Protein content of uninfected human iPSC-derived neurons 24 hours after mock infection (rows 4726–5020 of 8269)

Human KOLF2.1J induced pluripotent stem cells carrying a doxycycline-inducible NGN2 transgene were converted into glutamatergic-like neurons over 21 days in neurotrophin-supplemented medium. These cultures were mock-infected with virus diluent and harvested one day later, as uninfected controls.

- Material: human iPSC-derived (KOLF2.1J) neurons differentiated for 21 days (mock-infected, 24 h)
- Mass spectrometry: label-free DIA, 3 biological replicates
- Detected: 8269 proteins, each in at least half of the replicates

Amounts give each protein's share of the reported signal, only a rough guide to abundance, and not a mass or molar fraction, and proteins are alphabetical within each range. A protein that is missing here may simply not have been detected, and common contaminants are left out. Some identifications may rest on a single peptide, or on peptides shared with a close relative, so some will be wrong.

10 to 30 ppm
Gene,Description,Organism
AADAT,"Kynurenine/alpha-aminoadipate aminotransferase, mitochondrial",Homo sapiens
ABHD13,Protein ABHD13,Homo sapiens
ACADS,"Short-chain specific acyl-CoA dehydrogenase, mitochondrial",Homo sapiens
ADAM9,Disintegrin and metalloproteinase domain-containing protein 9,Homo sapiens
ADARB1,Double-stranded RNA-specific editase 1,Homo sapiens
AGO3,Protein argonaute-3,Homo sapiens
AKAP17A,A-kinase anchor protein 17A,Homo sapiens
AMDHD2,N-acetylglucosamine-6-phosphate deacetylase,Homo sapiens
ANK1,Ankyrin-1,Homo sapiens
ANO10,Anoctamin-10,Homo sapiens
ARHGAP36,Rho GTPase-activating protein 36,Homo sapiens
ARHGAP44,Rho GTPase-activating protein 44,Homo sapiens
ARHGEF4,Rho guanine nucleotide exchange factor 4,Homo sapiens
ATAD3B,ATPase family AAA domain-containing protein 3B,Homo sapiens
ATP11B,Phospholipid-transporting ATPase IF,Homo sapiens
ATP5IF1,"ATPase inhibitor, mitochondrial",Homo sapiens
ATP5PF,"ATP synthase peripheral stalk subunit F6, mitochondrial",Homo sapiens
BLTP3B,Bridge-like lipid transfer protein family member 3B,Homo sapiens
C6orf136,Uncharacterized protein C6orf136,Homo sapiens
CAMK1,Calcium/calmodulin-dependent protein kinase type 1,Homo sapiens
CDH10,Cadherin-10,Homo sapiens
CDK1,Cyclin-dependent kinase 1,Homo sapiens
CERS2,Ceramide synthase 2,Homo sapiens
CLCC1,Chloride channel CLIC-like protein 1,Homo sapiens
CMPK2,"UMP-CMP kinase 2, mitochondrial",Homo sapiens
CNNM4,Metal transporter CNNM4,Homo sapiens
COMMD3,COMM domain-containing protein 3,Homo sapiens
COQ3,"Ubiquinone biosynthesis O-methyltransferase, mitochondrial",Homo sapiens
COX18,"Cytochrome c oxidase assembly protein COX18, mitochondrial",Homo sapiens
CREBBP,CREB-binding protein,Homo sapiens
CRELD1,Protein disulfide isomerase CRELD1,Homo sapiens
CTU2,Cytoplasmic tRNA 2-thiolation protein 2,Homo sapiens
CWF19L1,CWF19-like protein 1,Homo sapiens
CYBC1,Cytochrome b-245 chaperone 1,Homo sapiens
CYTH1,Cytohesin-1,Homo sapiens
DCP2,m7GpppN-mRNA hydrolase,Homo sapiens
DEGS1,Sphingolipid delta(4)-desaturase DES1,Homo sapiens
DGKA,Diacylglycerol kinase alpha,Homo sapiens
DKK3,Dickkopf-related protein 3,Homo sapiens
DOC2B,Double C2-like domain-containing protein beta,Homo sapiens
DPAGT1,UDP-N-acetylglucosamine--dolichyl-phosphate N-acetylglucosaminephosphotransferase,Homo sapiens
DVL2/DVL3,Segment polarity protein dishevelled homolog DVL-2,Homo sapiens
EBNA1BP2,Probable rRNA-processing protein EBP2,Homo sapiens
ECI2,Enoyl-CoA delta isomerase 2,Homo sapiens
EDEM3,ER degradation-enhancing alpha-mannosidase-like protein 3,Homo sapiens
EPB41L5,Band 4.1-like protein 5,Homo sapiens
EPM2A,Laforin,Homo sapiens
ETFRF1,Electron transfer flavoprotein regulatory factor 1,Homo sapiens
EXOC6,Exocyst complex component 6,Homo sapiens
EXOSC6,Exosome complex component MTR3,Homo sapiens
FAR1,Fatty acyl-CoA reductase 1,Homo sapiens
FGD1,"FYVE, RhoGEF and PH domain-containing protein 1",Homo sapiens
FOXK1/FOXK2,Forkhead box protein K1,Homo sapiens
FTL,Ferritin light chain,Homo sapiens
FUT11,GDP-fucose protein O-fucosyltransferase 4,Homo sapiens
FZD3,Frizzled-3,Homo sapiens
GAREM1,GRB2-associated and regulator of MAPK protein 1,Homo sapiens
GFRA1,GDNF family receptor alpha-1,Homo sapiens
GNG12,Guanine nucleotide-binding protein G(I)/G(S)/G(O) subunit gamma-12,Homo sapiens
GNG4,Guanine nucleotide-binding protein G(I)/G(S)/G(O) subunit gamma-4,Homo sapiens
GPX7,Glutathione peroxidase 7,Homo sapiens
GRK6,G protein-coupled receptor kinase 6,Homo sapiens
GRM8/GRM7,Metabotropic glutamate receptor 8,Homo sapiens
GUSB,Beta-glucuronidase,Homo sapiens
HDAC3,Histone deacetylase 3,Homo sapiens
HLA-B/HLA-A,"HLA class I histocompatibility antigen, B alpha chain",Homo sapiens
HMGN5,High mobility group nucleosome-binding domain-containing protein 5,Homo sapiens
HPCAL4,Hippocalcin-like protein 4,Homo sapiens
HSDL2,Hydroxysteroid dehydrogenase-like protein 2,Homo sapiens
HSP90AA4P,Putative heat shock protein HSP 90-alpha A4,Homo sapiens
HSPA1B/HSPA1L/HSPA1A,Heat shock 70 kDa protein 1B,Homo sapiens
ICA1L,Islet cell autoantigen 1-like protein,Homo sapiens
ICMT,Protein-S-isoprenylcysteine O-methyltransferase,Homo sapiens
INPP4B,Inositol polyphosphate 4-phosphatase type II,Homo sapiens
INPP5K,Inositol polyphosphate 5-phosphatase K,Homo sapiens
INTS1,Integrator complex subunit 1,Homo sapiens
INTS5,Integrator complex subunit 5,Homo sapiens
IRAK1,Interleukin-1 receptor-associated kinase 1,Homo sapiens
IVNS1ABP,Influenza virus NS1A-binding protein,Homo sapiens
JAM2,Junctional adhesion molecule B,Homo sapiens
KCTD10,BTB/POZ domain-containing adapter for CUL3-mediated RhoA degradation protein 3,Homo sapiens
KEAP1,Kelch-like ECH-associated protein 1,Homo sapiens
KHDRBS2,"KH domain-containing, RNA-binding, signal transduction-associated protein 2",Homo sapiens
KIRREL1,Kin of IRRE-like protein 1,Homo sapiens
KTI12,Protein KTI12 homolog,Homo sapiens
LDAF1,Lipid droplet assembly factor 1,Homo sapiens
LDLR,Low-density lipoprotein receptor,Homo sapiens
LIMD2,LIM domain-containing protein 2,Homo sapiens
LRCH4,Leucine-rich repeat and calponin homology domain-containing protein 4,Homo sapiens
LRRC14,Leucine-rich repeat-containing protein 14,Homo sapiens
MAD2L1,Mitotic spindle assembly checkpoint protein MAD2A,Homo sapiens
MANEAL,"Glycoprotein endo-alpha-1,2-mannosidase-like protein",Homo sapiens
MAPK11,Mitogen-activated protein kinase 11,Homo sapiens
MDC1,Mediator of DNA damage checkpoint protein 1,Homo sapiens
MDK,Midkine,Homo sapiens
MDP1,Magnesium-dependent phosphatase 1,Homo sapiens
MED1,Mediator of RNA polymerase II transcription subunit 1,Homo sapiens
MED16,Mediator of RNA polymerase II transcription subunit 16,Homo sapiens
METTL16,RNA N(6)-adenosine-methyltransferase METTL16,Homo sapiens
MINDY1,Ubiquitin carboxyl-terminal hydrolase MINDY-1,Homo sapiens
MIPEP,Mitochondrial intermediate peptidase,Homo sapiens
MIX23,Protein MIX23,Homo sapiens
MOCS2,Molybdopterin synthase sulfur carrier subunit,Homo sapiens
MORC3,MORC family CW-type zinc finger protein 3,Homo sapiens
MPHOSPH10,U3 small nucleolar ribonucleoprotein protein MPP10,Homo sapiens
MPHOSPH8,M-phase phosphoprotein 8,Homo sapiens
MRPL35,Large ribosomal subunit protein bL35m,Homo sapiens
MRPS12,Small ribosomal subunit protein uS12m,Homo sapiens
MTARC1,Mitochondrial amidoxime-reducing component 1,Homo sapiens
MTRES1,Mitochondrial transcription rescue factor 1,Homo sapiens
MYO9A,Unconventional myosin-IXa,Homo sapiens
NBN,Nibrin,Homo sapiens
NCBP2AS2,Protein NCBP2AS2,Homo sapiens
NDRG2,Protein NDRG2,Homo sapiens
NDUFAF5,"Arginine-hydroxylase NDUFAF5, mitochondrial",Homo sapiens
NDUFAF7,"Protein arginine methyltransferase NDUFAF7, mitochondrial",Homo sapiens
NEC1,Nuclear egress protein 1,Varicella-zoster virus
NKX6-1,Homeobox protein Nkx-6.1,Homo sapiens
NSD3,Histone-lysine N-methyltransferase NSD3,Homo sapiens
NSMCE1,Non-structural maintenance of chromosomes element 1 homolog,Homo sapiens
NTHL1,Endonuclease III-like protein 1,Homo sapiens
NTRK1,High affinity nerve growth factor receptor,Homo sapiens
NYAP1,Neuronal tyrosine-phosphorylated phosphoinositide-3-kinase adapter 1,Homo sapiens
OARD1,ADP-ribose glycohydrolase OARD1,Homo sapiens
OGFOD1,Prolyl 3-hydroxylase OGFOD1,Homo sapiens
OPHN1,Oligophrenin-1,Homo sapiens
ORMDL3,ORM1-like protein 3,Homo sapiens
OTULINL,Inactive ubiquitin thioesterase OTULINL,Homo sapiens
P4HA1,Prolyl 4-hydroxylase subunit alpha-1,Homo sapiens
PARG,Poly(ADP-ribose) glycohydrolase,Homo sapiens
PARVA/PARVB,Alpha-parvin,Homo sapiens
PAXBP1,PAX3- and PAX7-binding protein 1,Homo sapiens
PCM1,Pericentriolar material 1 protein,Homo sapiens
PDCD4,Programmed cell death protein 4,Homo sapiens
PELI1,E3 ubiquitin-protein ligase pellino homolog 1,Homo sapiens
PEX16,Peroxisomal membrane protein PEX16,Homo sapiens
PI4KB,Phosphatidylinositol 4-kinase beta,Homo sapiens
PLCH2,"1-phosphatidylinositol 4,5-bisphosphate phosphodiesterase eta-2",Homo sapiens
POLR1D,DNA-directed RNA polymerases I and III subunit RPAC2,Homo sapiens
POLR3F,DNA-directed RNA polymerase III subunit RPC6,Homo sapiens
POP7,Ribonuclease P protein subunit p20,Homo sapiens
PPP1R2,Protein phosphatase inhibitor 2,Homo sapiens
PPWD1,Peptidylprolyl isomerase domain and WD repeat-containing protein 1,Homo sapiens
PREX1,"Phosphatidylinositol 3,4,5-trisphosphate-dependent Rac exchanger 1 protein",Homo sapiens
PROS1,Vitamin K-dependent protein S,Homo sapiens
PRPF40B,Pre-mRNA-processing factor 40 homolog B,Homo sapiens
PTPN2,Tyrosine-protein phosphatase non-receptor type 2,Homo sapiens
PTPRN2,Receptor-type tyrosine-protein phosphatase N2,Homo sapiens
PURB,Transcriptional regulator protein Pur-beta,Homo sapiens
PURG,Purine-rich element-binding protein gamma,Homo sapiens
PUS7,Pseudouridylate synthase 7 homolog,Homo sapiens
PXK,PX domain-containing protein kinase-like protein,Homo sapiens
RABEP2,Rab GTPase-binding effector protein 2,Homo sapiens
RAPGEF5,Rap guanine nucleotide exchange factor 5,Homo sapiens
RASA3,Ras GTPase-activating protein 3,Homo sapiens
RCOR3,REST corepressor 3,Homo sapiens
RFC2,Replication factor C subunit 2,Homo sapiens
RFX2/RFX1/RFX3,DNA-binding protein RFX2,Homo sapiens
RNF126,E3 ubiquitin-protein ligase RNF126,Homo sapiens
RNF31,E3 ubiquitin-protein ligase RNF31,Homo sapiens
RNF40,E3 ubiquitin-protein ligase BRE1B,Homo sapiens
RPL26L1,Ribosomal protein uL24-like,Homo sapiens
RRBP1,Ribosome-binding protein 1,Homo sapiens
SCAF1,"Splicing factor, arginine/serine-rich 19",Homo sapiens
SDAD1,Protein SDA1 homolog,Homo sapiens
SDF2L1,Stromal cell-derived factor 2-like protein 1,Homo sapiens
SERAC1,Protein SERAC1,Homo sapiens
SERPINB8,Serpin B8,Homo sapiens
SETDB1,Histone-lysine N-methyltransferase SETDB1,Homo sapiens
SF3B4,Splicing factor 3B subunit 4,Homo sapiens
SH3GL3,Endophilin-A3,Homo sapiens
SH3PXD2A,SH3 and PX domain-containing protein 2A,Homo sapiens
SHF,SH2 domain-containing adapter protein F,Homo sapiens
SIAE,Sialate O-acetylesterase,Homo sapiens
SLC25A40,Mitochondrial glutathione transporter SLC25A40,Homo sapiens
SLC25A51,Mitochondrial nicotinamide adenine dinucleotide transporter SLC25A51,Homo sapiens
SLC25A53,Solute carrier family 25 member 53,Homo sapiens
SLC35B2,Adenosine 3'-phospho 5'-phosphosulfate transporter 1,Homo sapiens
SLC37A3,Sugar phosphate exchanger 3,Homo sapiens
SLC52A2/SLC52A1,"Solute carrier family 52, riboflavin transporter, member 2",Homo sapiens
SNAP47,Synaptosomal-associated protein 47,Homo sapiens
SPTBN4,"Spectrin beta chain, non-erythrocytic 4",Homo sapiens
ST8SIA1,"Alpha-N-acetylneuraminide alpha-2,8-sialyltransferase",Homo sapiens
STS,Steryl-sulfatase,Homo sapiens
STX17,Syntaxin-17,Homo sapiens
SUCLG2,"Succinate--CoA ligase [GDP-forming] subunit beta, mitochondrial",Homo sapiens
TBPL2/TBP,TATA box-binding protein-like 2,Homo sapiens
TDP1,Tyrosyl-DNA phosphodiesterase 1,Homo sapiens
TENM3,Teneurin-3,Homo sapiens
TFIP11,Tuftelin-interacting protein 11,Homo sapiens
THOC5,THO complex subunit 5,Homo sapiens
TIMM13,Mitochondrial import inner membrane translocase subunit Tim13,Homo sapiens
TMA16,Translation machinery-associated protein 16,Homo sapiens
TMEM164,Transmembrane protein 164,Homo sapiens
TMEM184B,Transmembrane protein 184B,Homo sapiens
TMEM200A,Transmembrane protein 200A,Homo sapiens
TMPPE,Transmembrane protein with metallophosphoesterase domain,Homo sapiens
TRIM26,Tripartite motif-containing protein 26,Homo sapiens
TSR1,Pre-rRNA-processing protein TSR1 homolog,Homo sapiens
TTC39C,Tetratricopeptide repeat protein 39C,Homo sapiens
TTC9B,Tetratricopeptide repeat protein 9B,Homo sapiens
TVP23C/TVP23B,Golgi apparatus membrane protein TVP23 homolog C,Homo sapiens
UBAC1,Ubiquitin-associated domain-containing protein 1,Homo sapiens
UBAC2,Ubiquitin-associated domain-containing protein 2,Homo sapiens
UBE2H,Ubiquitin-conjugating enzyme E2 H,Homo sapiens
UBE3C,Ubiquitin-protein ligase E3C,Homo sapiens
ULK1,Serine/threonine-protein kinase ULK1,Homo sapiens
UTP15,U3 small nucleolar RNA-associated protein 15 homolog,Homo sapiens
UTP25,U3 small nucleolar RNA-associated protein 25 homolog,Homo sapiens
WDR12,Ribosome biogenesis protein WDR12,Homo sapiens
WDR46,WD repeat-containing protein 46,Homo sapiens
WDR75,WD repeat-containing protein 75,Homo sapiens
ZBTB8OS,Protein archease,Homo sapiens
ZC3H7A,Zinc finger CCCH domain-containing protein 7A,Homo sapiens
ZMYM4,Zinc finger MYM-type protein 4,Homo sapiens
ZNF512B,Zinc finger protein 512B,Homo sapiens
ZPR1,Zinc finger protein ZPR1,Homo sapiens

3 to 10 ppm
Symbol,Name
ABLIM3,Actin-binding LIM protein 3
ARHGEF6,Rho guanine nucleotide exchange factor 6
BRD1,Bromodomain-containing protein 1
C17orf75,Protein Njmu-R1
CHKA,Choline kinase alpha
CHL1,Neural cell adhesion molecule L1-like protein
CNTNAP3B/CNTNAP3/CNTNAP4,Contactin-associated protein-like 3B
COMMD7,COMM domain-containing protein 7
COQ8A,"Atypical kinase COQ8A, mitochondrial"
COX8A,"Cytochrome c oxidase subunit 8A, mitochondrial"
DNAJC2,DnaJ homolog subfamily C member 2
DTD2,D-aminoacyl-tRNA deacylase 2
EED,Polycomb protein EED
EGFLAM,Pikachurin
EHMT2,Histone-lysine N-methyltransferase EHMT2
EXT2,Exostosin-2
F8A1,40-kDa huntingtin-associated protein
FAAP100,Fanconi anemia core complex-associated protein 100
GATAD2B,Transcriptional repressor p66-beta
GCLM,Glutamate--cysteine ligase regulatory subunit
GLRX,Glutaredoxin-1
HEATR6,HEAT repeat-containing protein 6
HSP90AB3P,Putative heat shock protein HSP 90-beta-3
INTS11,Integrator complex subunit 11
INTS13,Integrator complex subunit 13
INTS7,Integrator complex subunit 7
KAT7,Histone acetyltransferase KAT7
KCTD8,BTB/POZ domain-containing protein KCTD8
KLHDC8B,Kelch domain-containing protein 8B
LAMTOR1,Ragulator complex protein LAMTOR1
LAPTM4B,Lysosomal-associated transmembrane protein 4B
MAD2L2,Mitotic spindle assembly checkpoint protein MAD2B
MAGED1,Melanoma-associated antigen D1
MRI1,Methylthioribose-1-phosphate isomerase
MRM3,"rRNA methyltransferase 3, mitochondrial"
MRPL33,Large ribosomal subunit protein bL33m
NPTX2,Neuronal pentraxin-2
NRF1,Nuclear respiratory factor 1
NUDT9,"ADP-ribose pyrophosphatase, mitochondrial"
NUP35,Nucleoporin NUP35
ORC4,Origin recognition complex subunit 4
OSCP1,Protein OSCP1
PDIA5,Protein disulfide-isomerase A5
PFKFB2,"6-phosphofructo-2-kinase/fructose-2,6-bisphosphatase 2"
PHF2,Lysine-specific demethylase PHF2
PHRF1,PHD and RING finger domain-containing protein 1
PPP1R17,Protein phosphatase 1 regulatory subunit 17
RBM34,RNA-binding protein 34
RC3H1,Roquin-1
SAMD4B,Protein Smaug homolog 2
SANBR,SANT and BTB domain regulator of class switch recombination
SBNO1,Protein strawberry notch homolog 1
SCPEP1,Retinoid-inducible serine carboxypeptidase
SEPHS2,"Selenide, water dikinase 2"
SFXN4,Sideroflexin-4
SIK3,Serine/threonine-protein kinase SIK3
SLC33A1,Acetyl-coenzyme A transporter 1
SPATS2,Spermatogenesis-associated serine-rich protein 2
SREBF2,Sterol regulatory element-binding protein 2
STAMBPL1,AMSH-like protease
STARD7,"StAR-related lipid transfer protein 7, mitochondrial"
STX6,Syntaxin-6
TEX264,Testis-expressed protein 264
TMEM106B,Transmembrane protein 106B
TMEM126B,"Complex I assembly factor TMEM126B, mitochondrial"
TMEM192,Transmembrane protein 192
TPGS1,Tubulin polyglutamylase complex subunit 1
TRMT1L,tRNA (guanine(27)-N(2))-dimethyltransferase
TTBK2,Tau-tubulin kinase 2
UBL3,Ubiquitin-like protein 3
UBR5,E3 ubiquitin-protein ligase UBR5
UQCRH,"Cytochrome b-c1 complex subunit 6, mitochondrial"
UTP18,U3 small nucleolar RNA-associated protein 18 homolog
XPC,DNA repair protein complementing XP-C cells
YEATS4,YEATS domain-containing protein 4
YIPF6,Protein YIPF6
YY2/YY1,Transcription factor YY2
ZNF445,Zinc finger protein 445